ucp8, UBA domain-containing protein 8, Schizosaccharomyces pombe

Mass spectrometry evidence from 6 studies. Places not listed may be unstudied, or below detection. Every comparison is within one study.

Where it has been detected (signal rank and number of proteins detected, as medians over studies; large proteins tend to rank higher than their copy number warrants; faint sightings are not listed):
cultured cells  #840 of 1800 (4 studies, 600 to 1000)

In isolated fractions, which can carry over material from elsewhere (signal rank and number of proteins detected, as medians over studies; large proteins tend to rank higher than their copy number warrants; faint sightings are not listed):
cultured cells, culture medium  #420 of 2800 (1 study)

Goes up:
Schizosaccharomyces pombe whole-cell lysates; phosphate-free medium for 4 h vs before starvation: 1.3×
Schizosaccharomyces pombe whole-cell lysates; phosphate-free medium for 8 h vs before starvation: 1.6×
Schizosaccharomyces pombe whole-cell lysates; phosphate-free medium for 12 h vs before starvation: 1.8×
Schizosaccharomyces pombe whole-cell lysates; phosphate-free medium for 24 h vs before starvation: 1.8×